# SGTA (Small glutamine-rich tetratricopeptide repeat-containing protein alpha) in Canis lupus

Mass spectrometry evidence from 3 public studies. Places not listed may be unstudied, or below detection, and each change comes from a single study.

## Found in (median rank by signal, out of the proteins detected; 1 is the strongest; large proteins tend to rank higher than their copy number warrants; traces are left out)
  endothelial colony-forming cells; #940 of 7200 (1 study)
  mammary tumor; #1000 of 2000 (1 study)

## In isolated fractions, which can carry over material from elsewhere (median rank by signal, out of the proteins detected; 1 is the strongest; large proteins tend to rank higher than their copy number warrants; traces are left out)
  jejunum, mucus; #900 of 3500 (1 study)
  duodenum, mucus; #930 of 3300 (1 study)